== Proteome of untreated cultured mouse cells with mutant Zng1 (1 to 266 of 3727) ==

ZNG1 is a GTPase of the COG0523 family proposed to act as a zinc metallochaperone that activates the zinc-dependent methionine aminopeptidase METAP1. These cultured mouse cells carry a mutated Zng1 gene and were grown without drug treatment.

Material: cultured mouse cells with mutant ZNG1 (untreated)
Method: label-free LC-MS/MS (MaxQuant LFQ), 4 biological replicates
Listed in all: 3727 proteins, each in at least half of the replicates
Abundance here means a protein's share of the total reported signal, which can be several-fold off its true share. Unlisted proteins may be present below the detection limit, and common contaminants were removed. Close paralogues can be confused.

1. Actb (Actin, cytoplasmic 1) [P60710] [2.2%]
2. Eef1a1 (Elongation factor 1-alpha 1) [P10126] [1.9%]
3. Gapdh (Glyceraldehyde-3-phosphate dehydrogenase) [P16858] [1.3%]
4. Tubb4b/Tubb4a (Tubulin beta-4B chain) [P68372] [1.2%]
5. Npm1 (Nucleophosmin) [Q61937] [0.97%]
6. Hsp90ab1 (Heat shock protein HSP 90-beta) [P11499] [0.88%]
7. Ppia (Peptidyl-prolyl cis-trans isomerase A) [P17742] [0.79%]
8. Pkm (Pyruvate kinase PKM) [P52480] [0.77%]
9. Tubb5 (Tubulin beta-5 chain) [P99024] [0.75%]
10. Eno1 (Alpha-enolase) [P17182] [0.72%]
11. Actc1/Actg2/Acta2 (Actin, alpha cardiac muscle 1) [P68033] [0.7%]
12. Hspa8 (Heat shock cognate 71 kDa protein) [P63017] [0.63%]
13. Tuba1c (Tubulin alpha-1C chain) [P68373] [0.6%]
14. Ywhae (14-3-3 protein epsilon) [P62259] [0.55%]
15. Rpsa (Small ribosomal subunit protein uS2) [P14206] [0.53%]
16. Eef2 (Elongation factor 2) [P58252] [0.51%]
17. Rpl23 (Large ribosomal subunit protein uL14) [P62830] [0.5%]
18. Nme2 (Nucleoside diphosphate kinase B) [Q01768] [0.49%]
19. Rpl8 (Large ribosomal subunit protein uL2) [P62918] [0.48%]
20. Ahnak (AHNAK nucleoprotein) [E9Q616] [0.47%]
21. Tpi1 (Triosephosphate isomerase) [P17751] [0.46%]
22. Aldoa (Fructose-bisphosphate aldolase A) [P05064] [0.45%]
23. H1-3 (Histone H1.3) [P43277] [0.45%]
24. Tpt1 (Translationally-controlled tumor protein) [P63028] [0.43%]
25. Cfl1 (Cofilin-1) [P18760] [0.41%]
26. Pfn1 (Profilin-1) [P62962] [0.4%]
27. Eif4a1 (Eukaryotic initiation factor 4A-I) [P60843] [0.39%]
28. Rpl10/Rpl10l (Large ribosomal subunit protein uL16) [Q6ZWV3] [0.38%]
29. Rps27a (Ubiquitin-ribosomal protein eS31 fusion protein) [P62983] [0.38%]
30. Ywhaz (14-3-3 protein zeta/delta) [P63101] [0.38%]
31. Eef1b (Elongation factor 1-beta) [O70251] [0.38%]
32. Rps13 (Small ribosomal subunit protein uS15) [P62301] [0.38%]
33. Mdh2 (Malate dehydrogenase, mitochondrial) [P08249] [0.37%]
34. Rps5 (Small ribosomal subunit protein uS7) [P97461] [0.36%]
35. Tuba1b (Tubulin alpha-1B chain) [P05213] [0.36%]
36. Hspd1 (60 kDa heat shock protein, mitochondrial) [P63038] [0.36%]
37. Hspb1 (Heat shock protein beta-1) [P14602] [0.35%]
38. Rplp1 (Large ribosomal subunit protein P1) [P47955] [0.35%]
39. Eif5a (Eukaryotic translation initiation factor 5A-1) [P63242] [0.35%]
40. Rpl4 (Large ribosomal subunit protein uL4) [Q9D8E6] [0.33%]
41. Anxa2 (Annexin A2) [P07356] [0.32%]
42. Pgk1 (Phosphoglycerate kinase 1) [P09411] [0.32%]
43. Rps16 (Small ribosomal subunit protein uS9) [P14131] [0.32%]
44. Hsp90aa1 (Heat shock protein HSP 90-alpha) [P07901] [0.32%]
45. Txn (Thioredoxin) [P10639] [0.31%]
46. Rps28 (Small ribosomal subunit protein eS28) [P62858] [0.31%]
47. Pgam1 (Phosphoglycerate mutase 1) [Q9DBJ1] [0.31%]
48. Eef1d (Elongation factor 1-delta) [P57776] [0.3%]
49. Nap1l1 (Nucleosome assembly protein 1-like 1) [P28656] [0.3%]
50. Ncl (Nucleolin) [P09405] [0.3%]
51. Rpl18 (Large ribosomal subunit protein eL18) [P35980] [0.29%]
52. Prdx1 (Peroxiredoxin-1) [P35700] [0.29%]
53. Cct3 (T-complex protein 1 subunit gamma) [P80318] [0.27%]
54. 2900026A02Rik (RIKEN cDNA 2900026A02 gene) [A0A1B0GR85] [0.27%, found in 3 of 4]
55. Lrrc59 (Leucine-rich repeat-containing protein 59) [Q922Q8] [0.26%]
56. Kpnb1 (Importin subunit beta-1) [P70168] [0.25%]
57. Lgals1 (Galectin-1) [P16045] [0.25%]
58. Rps7 (Small ribosomal subunit protein eS7) [P62082] [0.25%]
59. Atp5f1b (ATP synthase F(1) complex catalytic subunit beta, mitochondrial) [P56480] [0.24%]
60. Hspa9 (Stress-70 protein, mitochondrial) [P38647] [0.24%]
61. Rpl30 (Large ribosomal subunit protein eL30) [P62889] [0.24%]
62. Tkt (Transketolase) [P40142] [0.23%]
63. Cct2 (T-complex protein 1 subunit beta) [P80314] [0.23%]
64. Slc25a4 (ADP/ATP translocase 1) [P48962] [0.23%]
65. Rps11 (Small ribosomal subunit protein uS17) [P62281] [0.23%]
66. Vcp (Transitional endoplasmic reticulum ATPase) [Q01853] [0.23%]
67. Rpl6 (Large ribosomal subunit protein eL6) [P47911] [0.23%]
68. Cct5 (T-complex protein 1 subunit epsilon) [P80316] [0.22%]
69. Rpl12 (Large ribosomal subunit protein uL11) [P35979] [0.22%]
70. Hnrnpu (Heterogeneous nuclear ribonucleoprotein U) [Q8VEK3] [0.22%]
71. Rps3a (Small ribosomal subunit protein eS1) [P97351] [0.22%]
72. Rpl3 (Large ribosomal subunit protein uL3) [P27659] [0.21%]
73. Myh9 (Myosin-9) [Q8VDD5] [0.21%]
74. Prdx4 (Peroxiredoxin-4) [O08807] [0.21%]
75. Rpl13 (Large ribosomal subunit protein eL13) [P47963] [0.21%]
76. Ran (GTP-binding nuclear protein Ran) [P62827] [0.21%]
77. Rpl5 (Large ribosomal subunit protein uL18) [P47962] [0.21%]
78. Rpl7 (Large ribosomal subunit protein uL30) [P14148] [0.21%]
79. Rps9 (Small ribosomal subunit protein uS4) [Q6ZWN5] [0.2%]
80. Cryab (Alpha-crystallin B chain) [P23927] [0.2%]
81. Rpl11 (Large ribosomal subunit protein uL5) [Q9CXW4] [0.2%]
82. Cct4 (T-complex protein 1 subunit delta) [P80315] [0.2%]
83. Rps17 (Small ribosomal subunit protein eS17) [P63276] [0.2%]
84. Ldha (L-lactate dehydrogenase A chain) [P06151] [0.2%]
85. H1-4 (Histone H1.4) [P43274] [0.2%]
86. Btf3 (Transcription factor BTF3) [Q64152] [0.2%]
87. Ppp2r1a (Serine/threonine-protein phosphatase 2A 65 kDa regulatory subunit A alpha isoform) [Q76MZ3] [0.2%]
88. Rps4x (Small ribosomal subunit protein eS4) [P62702] [0.19%]
89. C1qbp (Complement component 1 Q subcomponent-binding protein, mitochondrial) [O35658] [0.19%]
90. Atp5f1a (ATP synthase F(1) complex subunit alpha, mitochondrial) [Q03265] [0.19%]
91. Ahcy (Adenosylhomocysteinase) [P50247] [0.19%]
92. Rpl7a (Large ribosomal subunit protein eL8) [P12970] [0.19%]
93. Arhgdia (Rho GDP-dissociation inhibitor 1) [Q99PT1] [0.19%]
94. Tagln2 (Transgelin-2) [Q9WVA4] [0.19%]
95. Ptma (Prothymosin alpha) [P26350] [0.19%]
96. Rps2 (Small ribosomal subunit protein uS5) [P25444] [0.19%]
97. Rpl24 (Large ribosomal subunit protein eL24) [Q8BP67] [0.19%]
98. Rpl31 (Large ribosomal subunit protein eL31) [P62900] [0.19%]
99. Rps14 (Small ribosomal subunit protein uS11) [P62264] [0.19%]
100. Pdia3 (Protein disulfide-isomerase A3) [P27773] [0.19%]
101. Rps3 (Small ribosomal subunit protein uS3) [P62908] [0.18%]
102. Hist1h2bp/H2bc12/H2bc4/… (Histone H2B type 1-P) [Q8CGP2] [0.18%]
103. Mif (Macrophage migration inhibitory factor) [P34884] [0.18%]
104. Rpl27 (Large ribosomal subunit protein eL27) [P61358] [0.18%]
105. Rps25 (Small ribosomal subunit protein eS25) [P62852] [0.18%]
106. Rplp0 (Large ribosomal subunit protein uL10) [P14869] [0.18%]
107. Esd (S-formylglutathione hydrolase) [Q9R0P3] [0.18%]
108. Rpl22 (Large ribosomal subunit protein eL22) [P67984] [0.18%]
109. Hnrnpk (Heterogeneous nuclear ribonucleoprotein K) [P61979] [0.18%]
110. Rpl23a (Large ribosomal subunit protein uL23) [P62751] [0.17%]
111. Rps20 (Small ribosomal subunit protein uS10) [P60867] [0.17%]
112. Akr1b1 (Aldo-keto reductase family 1 member B1) [P45376] [0.17%]
113. Hmgb1 (High mobility group protein B1) [P63158] [0.17%]
114. Rpl27a (Large ribosomal subunit protein uL15) [P14115] [0.17%]
115. Rpl17 (Large ribosomal subunit protein uL22) [Q9CPR4] [0.17%]
116. Rplp2 (Large ribosomal subunit protein P2) [P99027] [0.17%]
117. S100a11 (Protein S100-A11) [P50543] [0.17%]
118. Rps18 (Small ribosomal subunit protein uS13) [P62270] [0.17%]
119. Gstp1/Gstp2 (Glutathione S-transferase P 1) [P19157] [0.17%]
120. Rps24 (Small ribosomal subunit protein eS24) [P62849] [0.17%]
121. Rps12 (Small ribosomal subunit protein eS12) [P63323] [0.17%]
122. H1-5 (Histone H1.5) [P43276] [0.17%]
123. Phgdh (D-3-phosphoglycerate dehydrogenase) [Q61753] [0.16%]
124. Hnrnpf (Heterogeneous nuclear ribonucleoprotein F) [Q9Z2X1] [0.16%]
125. Rps6 (Small ribosomal subunit protein eS6) [P62754] [0.16%]
126. Fasn (Fatty acid synthase) [P19096] [0.16%]
127. Cct6a (T-complex protein 1 subunit zeta) [P80317] [0.16%]
128. Rps8 (Small ribosomal subunit protein eS8) [P62242] [0.16%]
129. Rpl21 (Large ribosomal subunit protein eL21) [O09167] [0.16%]
130. Rpl14 (Large ribosomal subunit protein eL14) [Q9CR57] [0.16%]
131. Ddx39b (Spliceosome RNA helicase Ddx39b) [Q9Z1N5] [0.16%]
132. Rps23 (Small ribosomal subunit protein uS12) [P62267] [0.15%]
133. Eef1g (Elongation factor 1-gamma) [Q9D8N0] [0.15%]
134. Rpl10a (Ribosomal protein) [A0A3B2WBL1] [0.15%]
135. Rpl26 (Large ribosomal subunit protein uL24) [P61255] [0.15%]
136. Hnrnpab (Heterogeneous nuclear ribonucleoprotein A/B) [Q99020] [0.15%]
137. Pgd (6-phosphogluconate dehydrogenase, decarboxylating) [Q9DCD0] [0.15%]
138. H2ac12/Hist1h2an/H2ac4/… (Histone H2A type 1-H) [Q8CGP6] [0.15%]
139. Sod1 (Superoxide dismutase [Cu-Zn]) [P08228] [0.15%]
140. Ywhaq (14-3-3 protein theta) [P68254] [0.14%]
141. Rpl35 (Large ribosomal subunit protein uL29) [Q6ZWV7] [0.14%]
142. Slc25a3 (Solute carrier family 25 member 3) [Q8VEM8] [0.14%]
143. Myl6 (Myosin light polypeptide 6) [Q60605] [0.14%]
144. Ptbp1 (Polypyrimidine tract-binding protein 1) [P17225] [0.14%]
145. Rack1 (Small ribosomal subunit protein RACK1) [P68040] [0.14%]
146. Anxa5 (Annexin A5) [P48036] [0.14%]
147. Hspe1 (10 kDa heat shock protein, mitochondrial) [Q64433] [0.14%]
148. Vdac1 (Non-selective voltage-gated ion channel VDAC1) [Q60932] [0.14%]
149. Mtco2 (Cytochrome c oxidase subunit 2) [P00405] [0.14%]
150. Rps15a (Small ribosomal subunit protein uS8) [P62245] [0.14%]
151. Msn (Moesin) [P26041] [0.13%]
152. Pabpc1 (Polyadenylate-binding protein 1) [P29341] [0.13%]
153. Rpl13a (Large ribosomal subunit protein uL13) [P19253] [0.13%]
154. Anxa1 (Annexin A1) [P10107] [0.13%]
155. P4hb (Protein disulfide-isomerase) [P09103] [0.13%]
156. Rps10 (Small ribosomal subunit protein eS10) [P63325] [0.13%]
157. Hspa4 (Heat shock 70 kDa protein 4) [Q61316] [0.13%]
158. Cse1l (Exportin-2) [Q9ERK4] [0.13%]
159. Mybbp1a (Myb-binding protein 1A) [Q7TPV4] [0.13%]
160. Ybx1 (Y-box-binding protein 1) [P62960] [0.13%]
161. Rps26 (Small ribosomal subunit protein eS26) [P62855] [0.13%]
162. Serbp1 (SERPINE1 mRNA-binding protein 1) [Q9CY58] [0.12%]
163. Stip1 (Stress-induced-phosphoprotein 1) [Q60864] [0.12%]
164. Prdx6 (Peroxiredoxin-6) [O08709] [0.12%]
165. Rpl28 (Large ribosomal subunit protein eL28) [P41105] [0.12%]
166. Cyb5b (Cytochrome b5 type B) [Q9CQX2] [0.12%]
167. Pa2g4 (Proliferation-associated protein 2G4) [P50580] [0.12%]
168. Calm3/Calm2/Calm1 (Calmodulin-3) [P0DP28] [0.12%]
169. Cnbp (CCHC-type zinc finger nucleic acid binding protein) [P53996] [0.12%]
170. Calr (Calreticulin) [P14211] [0.12%]
171. Cltc (Clathrin heavy chain 1) [Q68FD5] [0.12%]
172. Hsp90b1 (Endoplasmin) [P08113] [0.12%]
173. Cct8 (T-complex protein 1 subunit theta) [P42932] [0.12%]
174. Actn1 (Alpha-actinin-1) [Q7TPR4] [0.12%]
175. Canx (Calnexin) [P35564] [0.12%]
176. Rab1a (Ras-related protein Rab-1A) [P62821] [0.12%]
177. Pebp1 (Phosphatidylethanolamine-binding protein 1) [P70296] [0.12%]
178. Prdx2 (Peroxiredoxin-2) [Q61171] [0.11%]
179. Gdi2 (Rab GDP dissociation inhibitor beta) [Q61598] [0.11%]
180. Uba1 (Ubiquitin-like modifier-activating enzyme 1) [Q02053] [0.11%]
181. Ddx5 (Probable ATP-dependent RNA helicase DDX5) [Q61656] [0.11%]
182. Clic1 (Chloride intracellular channel protein 1) [Q9Z1Q5] [0.11%]
183. Kpna2 (Importin subunit alpha-1) [P52293] [0.11%]
184. Gpi (Glucose-6-phosphate isomerase) [P06745] [0.11%]
185. Rps19 (Small ribosomal subunit protein eS19) [Q9CZX8] [0.11%]
186. Anxa3 (Annexin A3) [O35639] [0.11%]
187. Hnrnpa2b1 (Heterogeneous nuclear ribonucleoproteins A2/B1) [O88569] [0.11%]
188. Ipo5 (Importin-5) [Q8BKC5] [0.11%]
189. Hspa5 (Endoplasmic reticulum chaperone BiP) [P20029] [0.11%]
190. Ywhab (14-3-3 protein beta/alpha) [Q9CQV8] [0.11%]
191. Ddx3x/D1Pas1 (ATP-dependent RNA helicase DDX3X) [Q62167] [0.11%]
192. Rpl18a (Large ribosomal subunit protein eL20) [P62717] [0.11%]
193. Rbm3 (RNA-binding protein 3) [O89086] [0.11%]
194. Set (Protein SET) [Q9EQU5] [0.11%]
195. Anp32b (Acidic leucine-rich nuclear phosphoprotein 32 family member B) [Q9EST5] [0.1%]
196. Slc25a5 (ADP/ATP translocase 2) [P51881] [0.1%]
197. Naca (Nascent polypeptide-associated complex subunit alpha) [Q60817] [0.1%]
198. Dstn (Destrin) [Q9R0P5] [0.1%]
199. Gsto1 (Glutathione S-transferase omega-1) [O09131] [0.1%]
200. Fkbp1a (Peptidyl-prolyl cis-trans isomerase FKBP1A) [P26883] [0.1%]
201. Hnrnpd (Heterogeneous nuclear ribonucleoprotein D0) [Q60668] [0.1%]
202. Myl12a (Myosin, light chain 12A, regulatory, non-sarcomeric) [Q6ZWQ9] [0.1%]
203. Ptgr1 (Prostaglandin reductase 1) [Q91YR9] [0.1%]
204. Sumo2 (Small ubiquitin-related modifier 2) [P61957] [0.1%]
205. Srp72 (Signal recognition particle subunit SRP72) [F8VQC1] [0.1%]
206. Anxa11 (Annexin A11) [P97384] [0.1%]
207. Rpl19 (Large ribosomal subunit protein eL19) [P84099] [0.1%]
208. Acat2 (Acetyl-CoA acetyltransferase, cytosolic) [Q8CAY6] [0.1%]
209. Cct7 (T-complex protein 1 subunit eta) [P80313] [0.1%]
210. G3bp1 (Ras GTPase-activating protein-binding protein 1) [P97855] [0.1%]
211. Pcbp1 (Poly(rC)-binding protein 1) [P60335] [0.1%]
212. Psma5 (Proteasome subunit alpha type-5) [Q9Z2U1] [0.098%]
213. Rpn2 (Dolichyl-diphosphooligosaccharide--protein glycosyltransferase subunit 2) [Q9DBG6] [0.098%]
214. Rpl9 (Large ribosomal subunit protein uL6) [P51410] [0.098%]
215. Cs (Citrate synthase, mitochondrial) [Q9CZU6] [0.097%]
216. Rpl35a (Large ribosomal subunit protein eL33) [O55142] [0.097%]
217. Rpl15 (Large ribosomal subunit protein eL15) [Q9CZM2] [0.097%]
218. Txnl1 (Thioredoxin-like protein 1) [Q8CDN6] [0.095%]
219. Tpm3 (Tropomyosin alpha-3 chain) [P21107] [0.095%]
220. Eif1 (Eukaryotic translation initiation factor 1) [P48024] [0.095%]
221. Rpl32 (Large ribosomal subunit protein eL32) [P62911] [0.094%]
222. Rpl36 (Large ribosomal subunit protein eL36) [P47964] [0.094%]
223. Hnrnpa1 (Heterogeneous nuclear ribonucleoprotein A1) [P49312] [0.093%]
224. Gsr (Glutathione reductase, mitochondrial) [P47791] [0.093%]
225. Rps21 (Small ribosomal subunit protein eS21) [Q9CQR2] [0.092%]
226. Pdia6 (Protein disulfide-isomerase A6) [Q922R8] [0.091%]
227. Rps27 (Small ribosomal subunit protein eS27) [Q6ZWU9] [0.09%]
228. Syncrip (Heterogeneous nuclear ribonucleoprotein Q) [Q7TMK9] [0.09%]
229. Tcp1 (T-complex protein 1 subunit alpha) [P11983] [0.089%]
230. Hnrnpa0 (Heterogeneous nuclear ribonucleoprotein A0) [Q9CX86] [0.089%]
231. Rpl34 (Large ribosomal subunit protein eL34) [Q9D1R9] [0.087%]
232. Rps15 (Small ribosomal subunit protein uS19) [P62843] [0.086%]
233. Psmc6 (26S proteasome regulatory subunit 10B) [P62334] [0.086%]
234. Pcna (Proliferating cell nuclear antigen) [P17918] [0.085%]
235. Ahsa1 (Activator of 90 kDa heat shock protein ATPase homolog 1) [Q8BK64] [0.085%]
236. Krt8 (Keratin, type II cytoskeletal 8) [P11679] [0.085%]
237. Atic (Bifunctional purine biosynthesis protein ATIC) [Q9CWJ9] [0.085%]
238. Cstb (Cystatin-B) [Q62426] [0.084%]
239. Hint1 (Adenosine 5'-monophosphoramidase HINT1) [P70349] [0.084%]
240. Sfn (14-3-3 protein sigma) [O70456] [0.083%]
241. Ywhah (14-3-3 protein eta) [P68510] [0.082%]
242. Entpd5 (Ectonucleoside triphosphate diphosphohydrolase 5) [Q9WUZ9] [0.082%]
243. Flna (Filamin-A) [Q8BTM8] [0.082%]
244. Cap1 (Adenylyl cyclase-associated protein 1) [P40124] [0.082%]
245. Psmb1 (Proteasome subunit beta type-1) [O09061] [0.082%]
246. Arf1 (ADP-ribosylation factor 1) [P84078] [0.081%]
247. Phb2 (Prohibitin-2) [O35129] [0.081%]
248. Krt7 (Keratin, type II cytoskeletal 7) [Q9DCV7] [0.081%]
249. H4c1 (Histone H4) [P62806] [0.081%]
250. Ptges3 (Prostaglandin E synthase 3) [Q9R0Q7] [0.081%]
251. Alyref (THO complex subunit 4) [O08583] [0.08%]
252. Tubb2b (Tubulin beta-2B chain) [Q9CWF2] [0.08%]
253. Srsf2 (Serine/arginine-rich splicing factor 2) [Q62093] [0.079%]
254. Psmd11 (26S proteasome non-ATPase regulatory subunit 11) [Q8BG32] [0.079%]
255. Lgals3 (Galectin-3) [P16110] [0.079%]
256. Hnrnph1 (Heterogeneous nuclear ribonucleoprotein H) [O35737] [0.079%]
257. Hnrnpm (Heterogeneous nuclear ribonucleoprotein M) [Q9D0E1] [0.079%]
258. Got2 (Aspartate aminotransferase, mitochondrial) [P05202] [0.078%]
259. Impdh2 (Inosine-5'-monophosphate dehydrogenase 2) [P24547] [0.078%]
260. Rab6a/Rab6b (Ras-related protein Rab-6A) [P35279] [0.078%]
261. Eif3a (Eukaryotic translation initiation factor 3 subunit A) [P23116] [0.078%]
262. Srsf3 (Serine/arginine-rich splicing factor 3) [P84104] [0.077%]
263. Fdps (Farnesyl pyrophosphate synthase) [Q920E5] [0.077%]
264. Lasp1 (LIM and SH3 domain protein 1) [Q61792] [0.077%]
265. Eif4h (Eukaryotic translation initiation factor 4H) [Q9WUK2] [0.076%]
266. Eif2s3x (Eukaryotic translation initiation factor 2 subunit 3, X-linked) [Q9Z0N1] [0.076%]

The most abundant proteins are housekeeping components: actin and tubulins, translation elongation factors, ribosomal proteins and glycolytic enzymes. This is the usual make-up of a proliferating cultured cell.